**Oryctolagus cuniculus PSMA4 (Proteasome subunit alpha type) [G1T519]**

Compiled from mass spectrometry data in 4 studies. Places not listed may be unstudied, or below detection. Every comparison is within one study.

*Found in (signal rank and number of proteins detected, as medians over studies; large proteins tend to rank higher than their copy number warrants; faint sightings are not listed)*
- seminal plasma  rank 190 of 460 (1 study)
- liver (Oryctolagus cuniculus with Rabbit haemorrhagic disease virus)  rank 720 of 1200 (1 study)
- heart left ventricle  rank 1500 of 4300 (1 study)

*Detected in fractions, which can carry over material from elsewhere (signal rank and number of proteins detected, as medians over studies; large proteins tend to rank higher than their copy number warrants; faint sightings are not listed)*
- brain, extracellular vesicles  rank 150 of 1600 (1 study)